== Heat shock protein HSP90 (TGGT1_288380) in Toxoplasma gondii ==

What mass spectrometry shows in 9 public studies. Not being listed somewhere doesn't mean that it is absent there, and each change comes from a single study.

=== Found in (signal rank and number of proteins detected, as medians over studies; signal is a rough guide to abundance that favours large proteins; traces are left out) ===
tachyzoites; #13 of 4400 (3 studies, 7 to 15)
cultured cells; #15 of 2600 (1 study)

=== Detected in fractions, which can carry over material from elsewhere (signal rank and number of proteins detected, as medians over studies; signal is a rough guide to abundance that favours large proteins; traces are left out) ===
tachyzoites, vesicle-depleted supernatant; #23 of 510 (1 study)
tachyzoites, secreted proteins; #43 of 610 (1 study)
tachyzoites, exosomes; #50 of 320 (1 study)
tachyzoites, cytoskeleton; #91 of 980 (1 study)
tachyzoites, ectosomes; #69 of 230 (1 study)

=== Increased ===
cultured human cells | Toxoplasma gondii infection vs uninfected | 3-fold (n=6)

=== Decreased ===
Toxoplasma gondii tachyzoites (RH dKU80 background) complemented with TgPRO, grown in human fibroblasts and isolated | 1% oxygen vs 21% oxygen, in parasites with wild-type TgPRO | 1.4-fold (n=3)
Toxoplasma gondii tachyzoites (RH dKU80 background) complemented with TgPRO, grown in human fibroblasts and isolated | 1% oxygen vs 21% oxygen, in parasites with RNA-binding-deficient TgPRO mutant | 1.3-fold (n=3)

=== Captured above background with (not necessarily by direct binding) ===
anti-HA immunoprecipitations from Toxoplasma gondii tachyzoites | SDHB-HA pull-down vs QCR2-HA pull-down | 2.1-fold (n=4)